**Lipoprotein BsmA (bsmA), Escherichia coli**

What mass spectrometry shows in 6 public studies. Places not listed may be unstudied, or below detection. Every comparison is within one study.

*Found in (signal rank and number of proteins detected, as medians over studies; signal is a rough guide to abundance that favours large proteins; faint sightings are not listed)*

* biofilm  #1200 of 2400 (1 study)

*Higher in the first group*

* Escherichia coli K-12 cells growing in LB; 90 min outgrowth vs stationary phase (0 min): 3.4-fold (n=2)
* Escherichia coli K-12 MG1655 cultures; 5x rnpA49 amplification vs rnpA49 parent, both at 30 C: 1.7-fold (n=2)
* Escherichia coli K-12 MG1655 cultures; 5x rnpA49 amplification vs rnpA49 parent, both at 40 C: 1.5-fold (n=2)
* Escherichia coli BW25113 cells grown in Mueller Hinton broth, stationary phase; tolC ybjP double deletion vs wild type, stationary phase: 1.6-fold (n=3)
* Escherichia coli K-12 MG1655 cells in late stationary phase LB culture; tsp deletion vs wild type: 1.9-fold (n=3)

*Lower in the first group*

* Escherichia coli K-12 MG1655 cells grown in MOPS glucose minimal medium; aerobic vs anaerobic growth, wild type: 5.3-fold (n=3)
* Escherichia coli K-12 MG1655 cultures; lon E240K suppressor vs rnpA49 parent, both at 40 C: 1.5-fold (n=2)